CHLRE_01g000350v5 FAD-binding FR-type domain-containing protein in Chlamydomonas reinhardtii

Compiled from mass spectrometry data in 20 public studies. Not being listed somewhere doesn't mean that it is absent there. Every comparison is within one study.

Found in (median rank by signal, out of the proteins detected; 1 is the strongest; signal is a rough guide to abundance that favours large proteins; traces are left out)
- cultured cells [rank 520 of 2600 (18 studies, middle half 440 to 630)]

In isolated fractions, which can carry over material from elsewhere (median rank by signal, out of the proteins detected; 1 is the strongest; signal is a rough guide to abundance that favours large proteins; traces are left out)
- cultured cells, thylakoids [rank 410 of 2200 (1 study)]

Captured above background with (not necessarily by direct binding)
- uL5c-HA pull-down vs untagged control, both after 15 min at 40 °C — anti-HA pull-downs of plastid ribosomes (uL5c-HA) from Chlamydomonas reinhardtii CC-1690 cells vs anti-HA pull-downs from Chlamydomonas reinhardtii CC-1690 cells without HA-tagged protein — 7.8x (n=3)
- uL5c-HA pull-down vs untagged control, both after 180 min at 40 °C — anti-HA pull-downs of plastid ribosomes (uL5c-HA) from Chlamydomonas reinhardtii CC-1690 cells vs anti-HA pull-downs from Chlamydomonas reinhardtii CC-1690 cells without HA-tagged protein — 19x (n=3)